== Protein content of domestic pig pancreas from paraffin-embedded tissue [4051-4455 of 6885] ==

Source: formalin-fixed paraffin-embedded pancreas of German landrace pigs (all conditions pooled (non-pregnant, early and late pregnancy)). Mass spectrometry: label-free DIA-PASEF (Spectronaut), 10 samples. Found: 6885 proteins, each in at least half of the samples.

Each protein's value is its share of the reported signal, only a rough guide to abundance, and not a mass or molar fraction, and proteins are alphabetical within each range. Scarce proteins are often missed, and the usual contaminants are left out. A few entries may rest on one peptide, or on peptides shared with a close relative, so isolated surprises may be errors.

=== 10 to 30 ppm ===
Gene name	Accession	Protein
ACSL4	A0A287BK93	long-chain-fatty-acid--CoA ligase
ADAM17	O77636	Disintegrin and metalloproteinase domain-containing protein 17
ADGRL2	A0A8D1B3F9	Adhesion G protein-coupled receptor L2
ADRM1	A0A8D1DJ93	Adhesion regulating molecule 1
ADSS1	A4Z6H0	Adenylosuccinate synthetase isozyme 1
AGO1	A0A8D0WLD6	Argonaute RISC component 1
AGPAT3	A0A287A835	1-acylglycerol-3-phosphate O-acyltransferase 3
AGPAT5	B8XTR3	1-acylglycerol-3-phosphate O-acyltransferase 5
AGR2	A0A8W4FA10	Anterior gradient 2, protein disulphide isomerase family member
AKT1S1	A0A4X1VWH1	AKT1 substrate 1
ANAPC7	A0A8D1QX48	Anaphase promoting complex subunit 7
ANKMY2	A0A8D1HAN0	Ankyrin repeat and MYND domain containing 2
ANKRD13A	A0A287AJ61	Ankyrin repeat domain 13A
ANKRD17	A0A286ZNN8	Ankyrin repeat domain 17
APLP2	A0A287A5V7	Amyloid beta like protein 2
APOA2	A0A481BCM9	Apolipoprotein A-II
ARHGAP12	A0A8D0IL05	Rho GTPase activating protein 12
ARHGAP27	A0A8D1CCU0	Rho GTPase activating protein 27
ARHGEF12	A0A287AV56	Rho guanine nucleotide exchange factor 12
ARHGEF18	A0A8D1EBT1	Rho/Rac guanine nucleotide exchange factor 18
ARHGEF2	B2DCZ9	Rho guanine nucleotide exchange factor 2
ARHGEF37	F1RL91	Rho guanine nucleotide exchange factor 37
ARMC6	A0A5G2R2D5	Armadillo repeat containing 6
ASAP3	A0A8D1B8Z3	ArfGAP with SH3 domain, ankyrin repeat and PH domain 3
ASH2L	A0A4X1VQD7	ASH2 like, histone lysine methyltransferase complex subunit
ATE1	A0A4X1SIX0	Arginyltransferase 1
ATG2B	A0A287BFM0	Autophagy related 2B
ATM	Q6PQD5	Serine-protein kinase ATM
ATP13A2	A0A8D1EJW6	Cation-transporting ATPase
ATP2A3	O77696	Sarcoplasmic/endoplasmic reticulum calcium ATPase 3
ATP2B4	A0A8D1J944	Calcium-transporting ATPase
ATP6AP1	A0A4X1T765	ATPase H+ transporting accessory protein 1
BLOC1S1	A0A4X1W434	Biogenesis of lysosome-related organelles complex 1 subunit 1
BLOC1S3	A5A769	Biogenesis of lysosome-related organelles complex 1 subunit 3
BLTP3A	A0A287APH8	UHRF1 binding protein 1
BORCS6	A0A4X1V944	BLOC-1 related complex subunit 6
BRK1	F2Z5S6	BRICK1 subunit of SCAR/WAVE actin nucleating complex
BTD	A0A286ZTX3	Biotinidase
CA1	A0A5G2QAD6	Carbonic anhydrase 1
CA13	A0A287A767	Carbonic anhydrase
CAVIN3	A0A4X1SF55	Caveolae associated protein 3
CBR1	Q28960	Carbonyl reductase [NADPH] 1
CCDC127	P0C267	Coiled-coil domain-containing protein 127
CCDC149	A0A4X1VAN8	Coiled-coil domain containing 149
CD46	O02839	Membrane cofactor protein
CD55	A0A8D0YI21	Sushi domain-containing protein
CDC40	A0A4X1VB17	Cell division cycle 40
CDC42BPB	A0A480JSC9	non-specific serine/threonine protein kinase
CDK2AP1	A0A8D1SGB6	Cyclin-dependent kinase 2-associated protein
CENPA	A0A4X1TU25	Centromere protein A
CEP170B	F1S971	Centrosomal protein 170B
CETN2	A0A4X1TCT6	Centrin 2
CHAMP1	M3UYZ2	Chromosome alignment maintaining phosphoprotein 1
CHD8	A0A481CXW3	Chromodomain-helicase-DNA-binding protein 8
CIB1	A0A8D0J5H4	Calcium and integrin-binding protein 1
CLGN	A0A4X1VJ97	Calmegin
CLPTM1	A0A286ZY44	CLPTM1 regulator of GABA type A receptor forward trafficking
CMC1	A0A4X1UIA0	COX assembly mitochondrial protein
CMSS1	A0A8D1E9Z6	Cms1 ribosomal small subunit homolog
CNOT9	A0A8D1DV46	CCR4-NOT transcription complex subunit 9
COMMD10	F1RLE1	COMM domain containing 10
COX19	A0A287AQK8	Cytochrome c oxidase assembly protein COX19
CPLX2	A0A8D0IF20	Complexin-2
CRACR2A	A0A287A629	Calcium release activated channel regulator 2A
CREG1	A0A8D0IY63	Cellular repressor of E1A stimulated genes 1
CRNKL1	A0A8D1MA50	Crooked neck pre-mRNA splicing factor 1
CSTF1	A0A8D0HME1	Cleavage stimulation factor 50 kDa subunit
CTNNBIP1	A0A287ADI4	Beta-catenin-interacting protein 1
CTPS1	A0A4X1W6H4	CTP synthase
CYGB	F1RWP3	Cytoglobin
DAP3	A0A5G2QZ25	Small ribosomal subunit protein mS29
DCAF7	A0A8D0HPV2	DDB1 and CUL4 associated factor 7
DENND10	A0A4X1SXC8	DENN domain containing 10
DERPC	A0A286ZRS9	DERPC proline and glycine rich nuclear protein
DIMT1	A0A287A7N7	rRNA adenine N(6)-methyltransferase
DNAAF5	F1RIY8	Dynein axonemal assembly factor 5
DNAJB14	A0A287AP60	DnaJ homolog subfamily B member 14
DNAJC13	A0A286ZQV5	DnaJ heat shock protein family (Hsp40) member C13
DNAJC17	A0A8D1VQ90	DnaJ heat shock protein family (Hsp40) member C17
DOCK7	A0A286ZJI5	Dedicator of cytokinesis 7
DUT	A0A286ZYB5	Deoxyuridine 5'-triphosphate nucleotidohydrolase
EDC3	A0A4X1TMS6	Enhancer of mRNA-decapping protein 3
EIF1B	P61220	Eukaryotic translation initiation factor 1b
EIF4E2	A0A4X1TC52	Eukaryotic translation initiation factor 4E family member 2
EIF5A2	A0A4X1V8W9	Eukaryotic translation initiation factor 5A
EPB41L4B	A0A8D2BWD6	Erythrocyte membrane protein band 4.1 like 4B
EXOC6	A0A4X1UZF9	Exocyst complex component
FAM169A	A0A8D0ZRS8	Family with sequence similarity 169 member A
FAM193A	A0A8W4FQ22	Family with sequence similarity 193 member A
FAM221A	A0A287BQD3	Protein FAM221A
FAM50A	A0A5G2QKU3	Family with sequence similarity 50 member A
FAM91A1	A0A8D0XE16	Family with sequence similarity 91 member A1
FAS	O77736	Tumor necrosis factor receptor superfamily member 6
FBXL20	A0A8W4FHU9	F-box and leucine rich repeat protein 20
FBXO3	A0A480F3U9	F-box only protein 3
FHIP1B	A0A5K1VS40	FHF complex subunit HOOK-interacting protein 1B
FIG4	F1RSY7	FIG4 phosphoinositide 5-phosphatase
FKBP10	A0A480HEF9	peptidylprolyl isomerase
FNDC3B	A0A0B8RZK6	Fibronectin type III domain containing 3B
FOLH1B	A0A8D0JZ13	Folate hydrolase 1
FTSJ1	A0A4X1T041	Putative tRNA (cytidine(32)/guanosine(34)-2'-O)-methyltransferase
GABPA	A0A4X1UEZ4	GA binding protein transcription factor subunit alpha
GATAD2B	A0A8D1J7U8	GATA zinc finger domain containing 2B
GEMIN2	A0A8D1XGK4	Gem nuclear organelle associated protein 2
GLIPR2	A0A5G2QSD6	GLI pathosis related 2
GM2A	A0A5G2QVV6	Ganglioside GM2 activator
GNPDA2	A0A8D1J2Z2	Glucosamine-6-phosphate isomerase
GPALPP1	A0A287A3Y1	GPALPP motifs-containing protein 1
GPC1	A0A287ATH4	Glypican-1
GTF2F1	F1SBT5	Transcription initiation factor IIF subunit alpha
GTF3C5	A0A287A381	Ral transcription factor IIIC subunit 5
HAX1	F1RGL0	HCLS1-associated protein X-1
HDGFL3	A0A287AQQ1	HDGF like 3
HECTD3	A0A4X1WA53	HECT domain E3 ubiquitin protein ligase 3
HNMT	A0A4X1SZX3	Histamine N-methyltransferase
HOMER2	A0A8D0IZW8	Homer scaffold protein 2
ICA1	A0A5G2QEP3	Islet cell autoantigen 1
IDH3G	P41566	Isocitrate dehydrogenase [NAD] subunit gamma, mitochondrial
IFIT5	A0A8D0WX68	Interferon induced protein with tetratricopeptide repeats 5
KLF13	C7EMF3	Kruppel-like factor 13
KLKB1	A0A8D1M4K5	Kallikrein B1
LAMC3	A0A8D0R0I8	Laminin subunit gamma 3
LAMTOR2	A0A8D1IG18	Late endosomal/lysosomal adaptor, MAPK and MTOR activator 2
LIMD1	F1SNZ3	LIM domain-containing protein 1
LMAN2L	A0A4X1W4K1	Uncharacterized protein
LRSAM1	F1RS16	Leucine rich repeat and sterile alpha motif containing 1
MAK16	A0A287AVJ1	Protein MAK16 homolog
MAP3K5	A0A8D1CXT0	mitogen-activated protein kinase kinase kinase
MAZ	A0A5G2Q9H6	MYC associated zinc finger protein
MBD1	A0A8D0N205	Methyl-CpG binding domain protein 1
MBLAC2	A0A8D0ZCB5	Metallo-beta-lactamase domain containing 2
MCL1	A0A8D1RYD1	MCL1 apoptosis regulator, BCL2 family member
MDC1	Q767L8	Mediator of DNA damage checkpoint protein 1
MED18	A0A4X1TMH9	Phosphatase and actin regulator 4
METTL16	A0A287A9Q7	U6 small nuclear RNA (adenine-(43)-N(6))-methyltransferase
MGST3	Q2EN77	Microsomal glutathione S-transferase 3
MLH1	I3LT92	DNA mismatch repair protein Mlh1
MON1B	A0A480JRT2	Vacuolar fusion protein MON1 homolog
MPZL1	A0A4X1V924	Myelin protein zero like 1
MROH1	A0A8D1S800	Maestro heat like repeat family member 1
MRPL19	A0A5G2QJX4	Large ribosomal subunit protein bL19m
MRPL4	A0A8D0W8N0	Large ribosomal subunit protein uL4m
MRPL45	A0A4X1UI10	Large ribosomal subunit protein mL45
MRPL49	A0A4X1V037	Large ribosomal subunit protein mL49
MRPS10	A0A8D0NXK5	Small ribosomal subunit protein uS10m
MTHFS	A0A287BMU8	5-formyltetrahydrofolate cyclo-ligase
MTRR	A0A8D0WFA8	Methionine synthase reductase
MTUS1	A0A5G2QDC6	Microtubule associated scaffold protein 1
MYH11	P81271	Myosin-11
NANP	A0A4X1V2V9	N-acetylneuraminic acid phosphatase
NBEA	A0A287BJF5	Neurobeachin
NDUFAF3	A0A8D1F0R3	NADH dehydrogenase [ubiquinone] 1 alpha subcomplex assembly factor 3
NELFA	A0A8D1PZT0	Negative elongation factor complex member A
NES	I3LNY6	Nestin
NIP7	Q56P27	60S ribosome subunit biogenesis protein NIP7 homolog
NISCH	A0A4X1VP08	Nischarin
NKIRAS2	A0A4X1U719	NF-kappa-B inhibitor-interacting Ras-like protein 2
NMNAT1	A0A4X1W9N9	Nicotinamide-nucleotide adenylyltransferase
NOL4L	A0A8D1CCU3	Nucleolar protein 4 like
NOP53	A0A8W4FHG1	Ribosome biogenesis protein NOP53
NOVA1	A0A4X1SU63	NOVA alternative splicing regulator 1
NRBP1	A0A8D1WLG1	Nuclear receptor binding protein 1
NRBP2	A0A8D1QQE1	Nuclear receptor binding protein 2
NUP54	A0A4X1SWU8	Nucleoporin 54
OCLN	A0A287AL69	Occludin
OSTM1	A0A4X1VCL3	Osteoclastogenesis associated transmembrane protein 1
OTULINL	A0A287AVS5	Inactive ubiquitin thioesterase FAM105A
PAFAH2	A0A286ZJX8	Platelet-activating factor acetylhydrolase
PARL	A0A8D1P3H2	Presenilin-associated rhomboid-like protein, mitochondrial
PCBD2	A0A5G2Q7E5	4a-hydroxytetrahydrobiopterin dehydratase
PDZD8	A0A8D1GGB6	PDZ domain containing 8
PEX1	I3LPI5	Peroxisomal ATPase PEX1
PGGHG	F1RGC7	Protein-glucosylgalactosylhydroxylysine glucosidase
PHC3	A0A287AV02	Polyhomeotic homolog 3
PLCB3	F1RQ08	1-phosphatidylinositol 4,5-bisphosphate phosphodiesterase
PLS1	A0A4X1T7K7	Plastin 1
POLR3F	A0A8D0ML72	DNA-directed RNA polymerase III subunit RPC6
POP1	A0A4X1U071	POP1 homolog, ribonuclease P/MRP subunit
PPFIBP2	A0A287BHI3	PPFIA binding protein 2
PPP1R9B	A0A8D1IPX5	Protein phosphatase 1 regulatory subunit 9B
PPP2R5E	A0A4X1WCE7	Serine/threonine-protein phosphatase 2A 56 kDa regulatory subunit
PPP4R2	A0A8D0M2W2	Protein phosphatase 4 regulatory subunit 2
PRKAA2	Q28948	5'-AMP-activated protein kinase catalytic subunit alpha-2
PRKCD	A0A287BBY6	protein kinase C
PRPF39	F1SI15	Pre-mRNA processing factor 39
PTGS1	A0A287ANF9	Prostaglandin G/H synthase 1
PTK7	F1RRN0	Protein tyrosine kinase 7 (inactive)
PUS10	F1SQM1	tRNA pseudouridine(55) synthase
PYURF	A0A4X1U9H2	Protein preY, mitochondrial
R3HCC1	A0A8D1EXN0	R3H domain and coiled-coil containing 1
RABGAP1L	A0A287B789	RAB GTPase activating protein 1 like
RABGEF1	A0A5G2QSH0	RAB guanine nucleotide exchange factor 1
RALGAPB	A0A4X1TM94	Ral GTPase activating protein non-catalytic subunit beta
RBBP6	A0A8D0S316	RB binding protein 6, ubiquitin ligase
RBFOX2	A0A287B1N9	RNA binding protein fox-1 homolog 2
RBM4B	Q06AT9	RNA-binding protein 4B
RCL1	A0A4X1W7S2	RNA terminal phosphate cyclase like 1
RETREG1	A0A286ZIC0	Reticulophagy regulator 1
RFC1	A0A286ZJZ9	Replication factor C subunit 1
RILPL1	A0A8D0IRG6	RILP-like protein 1
RMC1	A0A287A4H7	Regulator of MON1-CCZ1
RNF123	A0A286ZKD3	RING-type E3 ubiquitin transferase
RNF185	A0A4X1V5S7	non-specific serine/threonine protein kinase
RNF20	A0A4X1VEK1	E3 ubiquitin protein ligase
RNF7	A0A4X1T8U9	Ring finger protein 7
RPRD2	A0A287B756	Regulation of nuclear pre-mRNA domain containing 2
RRP7A	A0A287BPJ2	Ribosomal RNA processing 7 homolog A
RSRC2	A0A287B2I4	Arginine/serine-rich coiled-coil protein 2
RTN1	I3L6J1	Reticulon
RWDD1	A0A4X1V7T1	RWD domain containing 1
S100A14	F1SFV3	Protein S100-A14 isoform X1
S100A8	C3S7K5	Protein S100
S100A9	K7GME6	Protein S100-A9
SCTR	I3LFB5	Secretin receptor
SERINC3	A0A4X1TWA9	Serine incorporator 3
SFT2D3	F1RQI9	Vesicle transport protein
SHANK2	A0A4X1SG12	SH3 and multiple ankyrin repeat domains 2
SHC1	A0A8D1BR96	SHC-transforming protein 1
SHFL	A0A8D0PX39	Shiftless antiviral inhibitor of ribosomal frameshifting
SIRPA	A0A8D0UDV2	Signal regulatory protein alpha
SLC2A1	P20303	Solute carrier family 2, facilitated glucose transporter member 1
SLC30A9	A0A4X1UQV8	Proton-coupled zinc antiporter SLC30A9, mitochondrial
SLC35B2	A0A4X1V5X1	Adenosine 3'-phospho 5'-phosphosulfate transporter 1
SLC38A1	A0A8D0R3I1	Solute carrier family 38 member 1
SLC38A7	A0A0B8RT66	Sodium-coupled neutral amino acid transporter 7
SLC39A5	A0A4X1WAN6	Solute carrier family 39 member 5
SLIRP	A0A4X1T454	SRA stem-loop interacting RNA binding protein
SLX9	I3LJV8	SLX9 ribosome biosis factor
SMAD5	A0A286ZNF5	Mothers against decapentaplegic homolog
SMARCD3	A0A4X1UP66	SWI/SNF related, matrix associated, actin dependent regulator of chromatin, subfamily d, member 3
SNCA	Q3I5G7	Alpha-synuclein
SNCG	A0A8D0N5T9	Gamma-synuclein
SNRNP40	A0A480U2S8	Small nuclear ribonucleoprotein U5 subunit 40
SNX30	A0A4X1V5S8	Sorting nexin-30
SPINT2	A0A287BHH9	Serine peptidase inhibitor, Kunitz type 2
SPRYD3	A0A4X1W603	B30.2/SPRY domain-containing protein
STAM2	A0A4X1SUT4	Signal transducing adaptor molecule 2
SUGP2	A0A287AX25	SURP and G-patch domain containing 2
TANC1	A0A8D0LVK9	Tetratricopeptide repeat, ankyrin repeat and coiled-coil containing 1
TAP1	A0A0B8RT32	ABC-type antigen peptide transporter
TC2N	A0A8D0K4E3	Tandem C2 domains, nuclear
TDG	A0A8D1Y913	Thymine DNA glycosylase
TFCP2	M3V851	Transcription factor CP2
TM2D2	A0A8D0T4V4	TM2 domain-containing protein 2
TMCO4	A0A4X1W5K6	Transmembrane and coiled-coil domains 4
TMEM177	A0A8D1H600	Transmembrane protein 177
TMEM201	A0A8D0WQA8	Transmembrane protein 201
TMEM33	A0A286ZXJ3	Transmembrane protein 33
TMEM51	A0A4X1W847	Transmembrane protein 51
TRAPPC11	A0A8D0YFK2	Trafficking protein particle complex subunit 11
TRIOBP	I3LKF2	PH domain-containing protein
TSEN34	A0A8D1LJ64	tRNA-splicing endonuclease subunit Sen34
TXN2	A0A287A349	Thioredoxin 2
TYW5	A0A8D1HQX4	tRNA-yW synthesizing protein 5
UBL7	A0A8D0LW76	Ubiquitin-like domain-containing protein
UBP1	A0A5G2RAI2	Upstream binding protein 1
UBXN6	A0A287AXN7	UBX domain protein 6
UEVLD	A0A4X1T881	UEV and lactate/malate dehyrogenase domains
UPF3B	A0A4X1W0E7	UPF3B regulator of nonsense mediated mRNA decay
URB1	A0A286ZYB9	URB1 ribosome biosis homolog
UTP14A	A0A8D1VHF4	UTP14A small subunit processome component
VPS37B	F1REY0	VPS37B subunit of ESCRT-I
VPS8	A0A287A2Q1	VPS8 subunit of CORVET complex
WDR43	I3LH57	WD repeat domain 43
WDR46	A0A287BMA8	WD repeat domain 46
WDR81	A0A8D1AD40	WD repeat domain 81
YTHDC2	A0A4X1U4W9	YTH domain containing 2
ZBTB8OS	I3L7E1	Protein archease
ZC2HC1A	A0A8D1KRA7	Zinc finger C2HC domain-containing protein 1A
ZNF511	A0A5G2RBH9	Zinc finger protein 511
ZNG1A	F1SJE8	CobW C-terminal domain-containing protein

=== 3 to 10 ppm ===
Gene	Accession	Protein
ACOT8	I3LA89	palmitoyl-CoA hydrolase
AIF1L	A0A287AKV5	Allograft inflammatory factor 1 like
ANK1	F1SE30	Ankyrin 1
AOX1	I3LDH5	Aldehyde oxidase 1
APP	P79307	Amyloid-beta precursor protein
ARID1B	A0A287AEF8	AT-rich interaction domain 1B
ARV1	A0A4X1UD91	Protein ARV
BAIAP2	A0A4X1UB58	Brain-specific angiogenesis inhibitor 1-associated protein 2
BCL2L1	O77737	Bcl-2-like protein 1
BIN2	A0A8D1MS07	Bridging integrator 2
BORCS8	A0A4X1U5U8	BLOC-1 related complex subunit 8
CASP9	A0A4X1W1Y9	Caspase 9
CCDC115	A0A8W4FF61	Coiled-coil domain containing 115
CD58	A0A4X1SUB5	CD58 molecule
CFAP20	A0A8D1E1B5	Cilia- and flagella-associated protein 20
CHCHD4	A0A4X1U865	Coiled-coil-helix-coiled-coil-helix domain containing 4
CHM	K7GL59	Rab proteins geranylgeranyltransferase component A
CLDN12	A0A8D0QIZ9	Claudin 12
CORO2B	F1SJH0	Coronin
CREBBP	A0A8D1REW8	histone acetyltransferase
CTCF	A0A4X1UKY7	CCCTC-binding factor
CTDP1	A0A8D1BG77	RNA polymerase II subunit A C-terminal domain phosphatase
CTRC	A0A8D0KAS3	Peptidase S1 domain-containing protein
DDX24	A0A4X1SI09	ATP-dependent RNA helicase
DERL3	A0A4X1V2U4	Derlin
DPH7	A0A287BE67	methylated diphthine methylhydrolase
EML3	A0A4X1VKI0	EMAP like 3
EPB41L5	A0A8D1EGT4	Band 4.1-like protein 5
ERBIN	A0A4X1UM00	Erbb2 interacting protein
ERG28	A0A287AND2	Ergosterol biosynthesis 28 homolog
EXOC3L4	A0A8W4F7T3	Exocyst complex component 3 like 4
EXT2	A0A8D1R3H4	Exostosin glycosyltransferase 2
FBLN2	A0A8D1BE98	Fibulin 2
FETUB	A0A8D1KJ00	Fetuin B
FICD	A0A0B8RVW7	Protein adenylyltransferase FICD
FLRT3	F1SBJ0	Leucine-rich repeat transmembrane protein FLRT3
FOXK1	F1RI50	Forkhead box K1
FXN	A0A5G2R3Z0	Frataxin, mitochondrial
GALC	A0A4X1T024	Galactocerebrosidase
GALNT7	A0A4X1V348	Polypeptide N-acetylgalactosaminyltransferase
GATAD2A	A0A5G2R2J4	GATA zinc finger domain containing 2A
GET4	A0A5G2QEV8	Guided entry of tail-anchored proteins factor 4
GMEB1	M3UZ68	Glucocorticoid modulatory element binding protein 1
GNL3	A0A8D0PZH7	Guanine nucleotide-binding protein-like 3
GPAA1	A0A8D1AU51	Glycosylphosphatidylinositol anchor attachment 1
GPD2	A0A286ZKW5	Glycerol-3-phosphate dehydrogenase
HAT1	A0A4X1V891	Histone acetyltransferase type B catalytic subunit
HIP1	A0A8D0ZK54	Huntingtin interacting protein 1
HIRA	F1RK64	Protein HIRA
IL1RAP	A0A4X1UBM6	Interleukin 1 receptor accessory protein
INTS12	I3LT26	Integrator complex subunit 12
INTS13	I3LTH2	Integrator complex subunit 13
ITGA7	A0A8W4FRE0	Integrin subunit alpha 7
JAK1	A0A8D0IW28	Tyrosine-protein kinase
KLC2	A0A287A561	Kinesin light chain 2
LARP4B	A0A4X1T173	La ribonucleoprotein 4B
LMO7	A0A8D1DUY1	LIM domain 7
LSM14B	A0A4X1UXK1	LSM family member 14B
LTV1	A0A287BEJ0	Protein LTV1 homolog
LYN	A0A8D1HWK8	Tyrosine-protein kinase
MED10	A0A4X1TN45	Mediator of RNA polymerase II transcription subunit 10
MMGT1	A0A4X1SE98	Membrane magnesium transporter
MRPL58	A0A286ZJR2	Large ribosomal subunit protein mL62
MRPS18B	Q767K8	Small ribosomal subunit protein mS40
MRPS35	A0A287AJK6	Mitochondrial ribosomal protein S35
MTMR14	A0A287BB92	Myotubularin related protein 14
NELFE	A0A4X1VBA7	Negative elongation factor complex member E
NFKB2	A0A8D0VL54	Nuclear factor kappa B subunit 2
NFX1	A0A8D1TK50	Nuclear transcription factor, X-box binding 1
NMNAT3	A0A4X1TXN3	Nicotinamide-nucleotide adenylyltransferase
NOSIP	A0A4X1VZE0	Nitric oxide synthase-interacting protein
NR2C2	A0A8D1VPC7	Nuclear receptor subfamily 2 group C member 2
NSA2	A0A4X1SRK5	Ribosome biogenesis protein NSA2 homolog
OPTN	Q7YS99	Optineurin
OSBPL1A	A0A8D1S1W7	Oxysterol-binding protein
OSBPL5	A0A8D1IUR4	Oxysterol-binding protein
PAK1IP1	A0A4X1SG98	PAK1 interacting protein 1
PARP3	I3LJ55	Poly [ADP-ribose] polymerase
PARP4	A0A4X1U4L6	Poly [ADP-ribose] polymerase
PDE6D	A0A480V9G7	Retinal rod rhodopsin-sensitive cGMP 3',5'-cyclic phosphodiesterase subunit delta
PDPK1	A0A286ZV67	3-phosphoinositide-dependent protein kinase 1
PENK	A0A4X1SRN8	Proenkephalin-A
PEX19	I3LRG2	Peroxisomal biogenesis factor 19
PHLDB2	A0A8D1CK41	Pleckstrin homology like domain family B member 2
PI4K2B	A0A8D0N0N0	Phosphatidylinositol 4-kinase type 2
PIGO	F1SIH4	GPI ethanolamine phosphate transferase 3
PLOD3	A0A8D0LU91	procollagen-lysine 5-dioxygenase
PPFIBP1	A0A8D0TJL7	PPFIA binding protein 1
PPP6R1	F1RMN3	Protein phosphatase 6 regulatory subunit 1
PRKD2	I3L9Z3	Serine/threonine-protein kinase
PUM1	A0A8D1L9P4	Pumilio homolog 1
RAB22A	A0A5G2Q7J8	RAB22A, member RAS onco family
RAB3IP	F1SH42	RAB3A interacting protein
RAD50	A0A287BNG5	RAD50 double strand break repair protein
RASA1	A0A5G2QED3	RAS p21 protein activator 1
RBP5	B9P3U4	Retinol binding protein 5
RBPMS	A0A4X1VSL0	RNA binding protein, mRNA processing factor
RETREG2	A0A4X1UEP9	Reticulophagy regulator family member 2
RNF40	A0A4X1TJZ4	E3 ubiquitin protein ligase
RNF5	A0A8D2BVS9	E3 ubiquitin-protein ligase RNF
RPA2	A0A5G2RE33	Replication factor A protein 2
RPAP1	A0A287AIU1	RNA polymerase II associated protein 1
RPS6KA5	A0A4X1STI8	Ribosomal protein S6 kinase A5
SCAF11	A0A8D0M1D6	SR-related CTD associated factor 11
SCYL2	A0A8D1U2Y2	SCY1 like pseudokinase 2
SDC1	A0A4X1U4Q2	Syndecan
SLC12A6	A0A5K1V9G9	Solute carrier family 12 member 6
SLC25A24	F6Q4L6	Solute carrier family 25 member 24
SLC30A5	A0A287AM10	Zinc transporter
SMARCB1	A0A4X1V165	SWI/SNF-related matrix-associated actin-dependent regulator of chromatin subfamily B member 1
SMARCC1	A0A8D1HWC6	SWI/SNF related, matrix associated, actin dependent regulator of chromatin subfamily c member 1
SNX29	A0A4X1VJ68	Sorting nexin 29
SPAST	Q719N1	Spastin
SPIN1	A0A286ZUJ2	Spindlin-1
TAF5	A0A8D0VIQ3	TATA-box binding protein associated factor 5
TFIP11	Q06AK6	Tuftelin-interacting protein 11
TFPI2	A0A4X1U3A3	Tissue factor pathway inhibitor
TIMM21	A0A287BDA0	Mitochondrial import inner membrane translocase subunit Tim21
TIMM29	F1S588	Translocase of inner mitochondrial membrane 29
TMLHE	A0A8D1NRB2	Trimethyllysine dioxygenase, mitochondrial
TOX4	A0A4X1UWA5	TOX high mobility group box family member 4
TRMT10A	A0A5G2QA23	tRNA (guanine(9)-N(1))-methyltransferase
TSC1	A0A8D0SHX0	TSC complex subunit 1
TSC2	A0A287BG63	TSC complex subunit 2
TTC39A	A0A4X1WC43	Tetratricopeptide repeat domain 39A
UBL3	A0A8D0IF81	Ubiquitin like 3
UNC13D	A0A8D0RV80	Unc-13 homolog D
VPS11	F1SAH7	Vacuolar protein sorting-associated protein 11 homolog
VPS18	F1SSU6	Vacuolar protein sorting-associated protein 18 homolog
VPS37C	A0A4X1VM41	VPS37C subunit of ESCRT-I
VPS50	A0A4X1TYZ3	VPS50 subunit of EARP/GARPII complex
WIPI2	A0A8D1USJ8	WD repeat domain phosphoinositide-interacting protein 2
WTAP	A0A8D0URC2	Pre-mRNA-splicing regulator WTAP
YIF1A	A0A4X1TTL9	Protein YIF1